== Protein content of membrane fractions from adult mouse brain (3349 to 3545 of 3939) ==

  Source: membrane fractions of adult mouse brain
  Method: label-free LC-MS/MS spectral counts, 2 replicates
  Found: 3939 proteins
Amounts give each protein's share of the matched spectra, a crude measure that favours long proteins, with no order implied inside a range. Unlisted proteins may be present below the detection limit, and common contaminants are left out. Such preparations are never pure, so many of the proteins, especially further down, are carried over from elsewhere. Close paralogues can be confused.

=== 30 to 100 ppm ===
gene	protein	usual location
Adam15	Disintegrin and metalloproteinase domain-containing protein 15	endomembrane system and cell junction
Amot	Angiomotin	cell junction and tight junction
Angel2	Protein angel homolog 2	
Ankle2	Ankyrin repeat and LEM domain-containing protein 2	endoplasmic reticulum
Asphd1	Aspartate beta-hydroxylase domain-containing protein 1	membrane
Avl9	Late secretory pathway protein AVL9 homolog	recycling endosome and membrane
BRK1	Protein BRICK1	cytoplasm and cytoskeleton
BSCL2	Seipin	endoplasmic reticulum and lipid droplet
C1qb	Complement C1q subcomponent subunit B	secreted and cell surface
Capza1	F-actin-capping protein subunit alpha-1	cytoplasm and cytoskeleton
Cbs	Cystathionine beta-synthase	cytoplasm and nucleus
Cdip1	Cell death-inducing p53-target protein 1	late endosome membrane and lysosome
Chchd7	Coiled-coil-helix-coiled-coil-helix domain-containing protein 7	mitochondrion
Cisd2	CDGSH iron-sulfur domain-containing protein 2	endoplasmic reticulum and mitochondrion
CLINT1	Clathrin interactor 1	cytoplasm and perinuclear region
CNTN5	Contactin-5	cell membrane
Cops6	COP9 signalosome complex subunit 6	cytoplasm and nucleus
Cox18	Cytochrome c oxidase assembly protein COX18, mitochondrial	mitochondrion
Cpne3	Copine-3	nucleus and cytoplasm
Cyp2s1	Cytochrome P450 2S1	endoplasmic reticulum and microsome membrane
Dhrs7	Dehydrogenase/reductase SDR family member 7	endoplasmic reticulum
Dtd1	D-aminoacyl-tRNA deacylase 1	nucleus and cytoplasm
Eif3f	Eukaryotic translation initiation factor 3 subunit F	cytoplasm
Fabp3	Fatty acid-binding protein, heart	cytoplasm
Fdps	Farnesyl pyrophosphate synthase	cytoplasm
Fer	Tyrosine-protein kinase Fer	cytoplasm and cytoskeleton
Fga	Fibrinogen alpha chain	secreted
Fgb	Fibrinogen beta chain	secreted
Fgf12	Fibroblast growth factor 12	nucleus
Fkbp15	FK506-binding protein 15	cytoplasm and cell projection
Frmd4a	FERM domain-containing protein 4A	cytoplasm and cytoskeleton
Frmd5	FERM domain-containing protein 5	cell junction and adherens junction
Fsd1l	FSD1-like protein	
Glrx	Glutaredoxin-1	cytoplasm
Golga2	Golgin subfamily A member 2	Golgi and endoplasmic reticulum
Gramd1a	Protein Aster-A	endoplasmic reticulum and cell membrane
Grip1	Glutamate receptor-interacting protein 1	membrane and cytoplasmic vesicle
Hcn3	Potassium/sodium hyperpolarization-activated cyclic nucleotide-gated channel 3	cell membrane
Hdhd5	Haloacid dehalogenase-like hydrolase domain-containing 5	
Hnrnpa0	Heterogeneous nuclear ribonucleoprotein A0	nucleus
ILF2	Interleukin enhancer-binding factor 2	nucleus and nucleolus
Kcnc4	Voltage-gated potassium channel KCNC4	membrane
Kcnd1	A-type voltage-gated potassium channel KCND1	cell membrane
Kcnq3	Potassium voltage-gated channel subfamily KQT member 3	cell membrane
Kif3a	Kinesin-like protein KIF3A	cytoplasm and cytoskeleton
KRAS	GTPase KRas	cell membrane and endomembrane system
Lmbrd1	Lysosomal cobalamin transport escort protein LMBD1	endoplasmic reticulum and lysosome
Lmnb2	Lamin-B2	nucleus
Man2c1	Alpha-mannosidase 2C1	cytoplasm
Megf9	Multiple epidermal growth factor-like domains protein 9	membrane
Mms19	MMS19 nucleotide excision repair protein homolog	nucleus and cytoplasm
Mpi	Mannose-6-phosphate isomerase	cytoplasm
Mrpl45	Large ribosomal subunit protein mL45	mitochondrion
Mul1	Mitochondrial ubiquitin ligase activator of NFKB 1	mitochondrion and peroxisome
Nat14	Probable N-acetyltransferase 14	membrane
Ndufaf4	NADH dehydrogenase [ubiquinone] 1 alpha subcomplex assembly factor 4	mitochondrion and membrane
Nisch	Nischarin	cell membrane and cytoplasm
Npepl1	Probable aminopeptidase NPEPL1	
NPM1	Nucleophosmin	nucleus and nucleolus
Nt5m	5'(3')-deoxyribonucleotidase, mitochondrial	mitochondrion
Nudt12	NAD-capped RNA hydrolase NUDT12	cytoplasm and peroxisome
Pde4d	3',5'-cyclic-AMP phosphodiesterase 4D	apical cell membrane and cytoplasm
Pitpnm3	Membrane-associated phosphatidylinositol transfer protein 3	endomembrane system
PLCXD3	PI-PLC X domain-containing protein 3	cytoplasm
PPM1L	Protein phosphatase 1L	membrane
Ppp1cc	Serine/threonine-protein phosphatase PP1-gamma catalytic subunit	cytoplasm and nucleus
PRKRA	Interferon-inducible double-stranded RNA-dependent protein kinase activator A	cytoplasm and perinuclear region
Ptgds	Prostaglandin-H2 D-isomerase	rough endoplasmic reticulum and nucleus
Rangap1	Ran GTPase-activating protein 1	cytoplasm and nucleus
Rap1gap2	Rap1 GTPase-activating protein 2	cytoplasm
Rap2c	Ras-related protein Rap-2c	cytoplasm and recycling endosome membrane
Rbfox2	RNA binding protein fox-1 homolog 2	nucleus and cytoplasm
Rell1	RELT-like protein 1	cell membrane
Reps1	RalBP1-associated Eps domain-containing protein 1	membrane and clathrin-coated pit
RtcA	RNA 3'-terminal phosphate cyclase	nucleus and nucleoplasm
Rusf1	RUS family member 1	membrane
Sdf4	45 kDa calcium-binding protein	Golgi
Sec11a	Signal peptidase complex catalytic subunit SEC11A	endoplasmic reticulum
Septin10	Septin-10	cytoplasm and cytoskeleton
Serinc5	Serine incorporator 5	cell membrane
Sh3bgrl3	SH3 domain-binding glutamic acid-rich-like protein 3	cytoplasm and cytosol
Shroom2	Protein Shroom2	apical cell membrane and cell junction
Sipa1l3	Signal-induced proliferation-associated 1-like protein 3	apical cell membrane
Slc16a7	Monocarboxylate transporter 2	cell membrane and cytoplasm
Slc25a33	Solute carrier family 25 member 33	mitochondrion
Slitrk3	SLIT and NTRK-like protein 3	membrane
Sppl2b	Signal peptide peptidase-like 2B	cell membrane and Golgi
Srm	Spermidine synthase	
Sypl1	Synaptophysin-like protein 1	cytoplasmic vesicle membrane and melanosome
Tbc1d5	TBC1 domain family member 5	endosome membrane and cytoplasmic vesicle
Timm17b	Mitochondrial import inner membrane translocase subunit Tim17-B	mitochondrion
Tmem120a	Transmembrane protein 120A	cell membrane and nucleus
Tmem87b	Transmembrane protein 87B	Golgi
Tns3	Tensin-3	cell junction and focal adhesion
TPM3	Tropomyosin alpha-3 chain	cytoplasm and cytoskeleton
Trnt1	CCA tRNA nucleotidyltransferase 1, mitochondrial	mitochondrion and cytoplasm
TSPAN3	Tetraspanin-3	membrane
Uba5	Ubiquitin-like modifier-activating enzyme 5	cytoplasm and nucleus
Ubl4a	Ubiquitin-like protein 4A	cytoplasm and cytosol
Unc5b	Netrin receptor UNC5B	cell membrane and membrane raft
VPS26A	Vacuolar protein sorting-associated protein 26A	cytoplasm and endosome membrane
Wars2	Tryptophan--tRNA ligase, mitochondrial	mitochondrion
Xpo7	Exportin-7	cytoplasm and nucleus
Zfyve27	Protrudin	recycling endosome membrane and endoplasmic reticulum

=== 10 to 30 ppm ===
symbol	description	usual location
Aass	Alpha-aminoadipic semialdehyde synthase, mitochondrial	mitochondrion
Abca8b	ABC-type organic anion transporter ABCA8B	cell membrane and basolateral cell membrane
Acss2	Acetyl-coenzyme A synthetase, cytoplasmic	cytoplasm and cytosol
Aifm2	Ferroptosis suppressor protein 1	lipid droplet and cell membrane
Akr1e2	1,5-anhydro-D-fructose reductase	cytoplasm
Alg5	Dolichyl-phosphate beta-glucosyltransferase	endoplasmic reticulum
ARL3	ADP-ribosylation factor-like protein 3	Golgi and cytoplasm
Atg2b	Autophagy-related protein 2 homolog B	preautophagosomal structure membrane and lipid droplet
ATRNL1	Attractin-like protein 1	membrane
B3glct	Beta-1,3-glucosyltransferase	endoplasmic reticulum
Banf1	Barrier-to-autointegration factor	nucleus and chromosome
C1qa	Complement C1q subcomponent subunit A	secreted and cell surface
Chst2	Carbohydrate sulfotransferase 2	Golgi
Chsy3	Chondroitin sulfate synthase 3	Golgi
Cyp7b1	Cytochrome P450 7B1	endoplasmic reticulum and microsome membrane
Cystm1	Cysteine-rich and transmembrane domain-containing protein 1	membrane
DIRAS1	GTP-binding protein Di-Ras1	cell membrane
Dmac1	Distal membrane-arm assembly complex protein 1	mitochondrion
Dynlt3	Dynein light chain Tctex-type 3	nucleus and cytoplasm
Ebp	3-beta-hydroxysteroid-Delta(8),Delta(7)-isomerase	endoplasmic reticulum and nucleus
Echdc1	Ethylmalonyl-CoA decarboxylase	cytoplasm and cytosol
Edc3	Enhancer of mRNA-decapping protein 3	cytoplasm and p-body
Edem3	ER degradation-enhancing alpha-mannosidase-like protein 3	endoplasmic reticulum
EEFSEC	Selenocysteine-specific elongation factor	cytoplasm and nucleus
Elovl5	Very long chain fatty acid elongase 5	endoplasmic reticulum and cell projection
EMC6	ER membrane protein complex subunit 6	endoplasmic reticulum
ENPP2	Autotaxin	secreted
Enpp4	Bis(5'-adenosyl)-triphosphatase enpp4	cell membrane
Epha5	Ephrin type-A receptor 5	cell membrane and cell projection
Erap1	Endoplasmic reticulum aminopeptidase 1	endoplasmic reticulum
Ergic2	Endoplasmic reticulum-Golgi intermediate compartment protein 2	endoplasmic reticulum and Golgi
Glra2	Glycine receptor subunit alpha-2	postsynaptic cell membrane and synapse
Gprasp2	G-protein coupled receptor-associated sorting protein 2	
Hars2	Histidine--tRNA ligase, mitochondrial	mitochondrion
Ier3ip1	Immediate early response 3-interacting protein 1	endoplasmic reticulum
Ipo4	Importin-4	cytoplasm and nucleus
Kcnn3	Small conductance calcium-activated potassium channel protein 3	cell membrane and cytoplasm
Kiaa1671	Uncharacterized protein KIAA1671	
Lrch3	DISP complex protein LRCH3	cytoplasm
MARCHF6	E3 ubiquitin-protein ligase MARCHF6	endoplasmic reticulum
Mfsd1	Lysosomal dipeptide transporter MFSD1	lysosome
MFSD6	Major facilitator superfamily domain-containing protein 6	membrane
Mmp17	Matrix metalloproteinase-17	cell membrane and secreted
Mrpl10	Large ribosomal subunit protein uL10m	mitochondrion
Mrpl11	Large ribosomal subunit protein uL11m	mitochondrion
Mrpl22	Large ribosomal subunit protein uL22m	mitochondrion
Mrpl38	Large ribosomal subunit protein mL38	mitochondrion
Mrps18b	Small ribosomal subunit protein mS40	mitochondrion
Msmo1	Methylsterol monooxygenase 1	endoplasmic reticulum
Nars2	Asparaginyl-tRNA synthetase	mitochondrion
Ndufaf1	Complex I intermediate-associated protein 30, mitochondrial	mitochondrion
Nit1	Deaminated glutathione amidase	mitochondrion and cytoplasm
Nkain4	Sodium/potassium-transporting ATPase subunit beta-1-interacting protein 4	cell membrane
Nrbp1	Nuclear receptor-binding protein	cytoplasm and cell cortex
Osbpl6	Oxysterol-binding protein-related protein 6	nucleus and cytoplasm
Paqr4	Progestin and adipoQ receptor family member 4	Golgi
Pex6	Peroxisomal ATPase PEX6	cytoplasm and cytosol
Pgls	6-phosphogluconolactonase	cytoplasm
Prpf19	Pre-mRNA-processing factor 19	nucleus and nucleoplasm
Psen1	Presenilin-1	endoplasmic reticulum and Golgi
Q9CPS8	Small membrane A-kinase anchor protein	cell membrane
Ranbp3	Ran-binding protein 3	cytoplasm and nucleus
Rasgrp1	RAS guanyl-releasing protein 1	cytoplasm and cytosol
Rheb	GTP-binding protein Rheb	endomembrane system and lysosome
Rin1	Ras and Rab interactor 1	cytoplasm and membrane
RPL22L1	Ribosomal protein eL22-like	
Rtkn	Rhotekin	
Sec23b	Protein transport protein Sec23B	cytoplasmic vesicle and copii-coated vesicle membrane
Serpinb6	Serpin B6	cytoplasm
Sh3bgrl2	SH3 domain-binding glutamic acid-rich-like protein 2	nucleus
Sh3gl3	Endophilin-A3	cytoplasm and early endosome membrane
Slc25a16	Solute carrier family 25 member 16	mitochondrion
Slc36a1	Proton-coupled amino acid transporter 1	cell membrane and apical cell membrane
St7/St7l	Suppressor of tumorigenicity 7 protein	membrane
Suco	SUN domain-containing ossification factor	rough endoplasmic reticulum membrane
TBCB	Tubulin-folding cofactor B	cytoplasm and cytoskeleton
Tmcc3	Transmembrane and coiled-coil domain protein 3	endoplasmic reticulum
Tmem119	Transmembrane protein 119	cell membrane and cytoplasm
Tmem143	Transmembrane protein 143	membrane
Tmem167a	Protein kish-A	Golgi
Tmem19	Transmembrane protein 19	membrane
TMTC3	Protein O-mannosyl-transferase TMTC3	membrane and endoplasmic reticulum
Tor1a	Torsin-1A	endoplasmic reticulum and nucleus
Trabd	TraB domain-containing protein	
Tspyl4	Testis-specific Y-encoded-like protein 4	
Ttll12	Tubulin--tyrosine ligase-like protein 12	cytoplasm and midbody
Uba6	Ubiquitin-like modifier-activating enzyme 6	
Ubac2	Ubiquitin-associated domain-containing protein 2	endoplasmic reticulum
Ube2v1	Ubiquitin-conjugating enzyme E2 variant 1	nucleus
Ufc1	Ubiquitin-fold modifier-conjugating enzyme 1	
Vps37b	Vacuolar protein sorting-associated protein 37B	late endosome membrane
Wbp2	WW domain-binding protein 2	cytoplasm and nucleus
Wdr44	WD repeat-containing protein 44	cytoplasm and cytosol